== Gm9 – Predicted gene 9 in Mus musculus ==

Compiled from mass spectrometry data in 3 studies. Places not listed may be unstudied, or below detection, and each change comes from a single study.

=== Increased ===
- 48 h of epiblast-like cell induction vs untreated — mouse embryonic stem cells (E14TG2a) differentiated towards epiblast-like cells — 1.5-fold (n=4)

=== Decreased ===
- 72 h of epiblast-like cell induction vs untreated — mouse embryonic stem cells (E14TG2a) differentiated towards epiblast-like cells — 2-fold (n=4)
- XO vs XX wild type — female 1.8 XX mouse embryonic stem cells — 6.2-fold (n=6)
- 48 h vs 0 h — mouse embryonic stem cell-derived gastruloids — quantified only in 0 h (n=3)
- 72 h vs 0 h — mouse embryonic stem cell-derived gastruloids — quantified only in 0 h (n=3)
- 96 h vs 0 h — mouse embryonic stem cell-derived gastruloids — quantified only in 0 h (n=3)
- 120 h vs 0 h — mouse embryonic stem cell-derived gastruloids — quantified only in 0 h (n=3)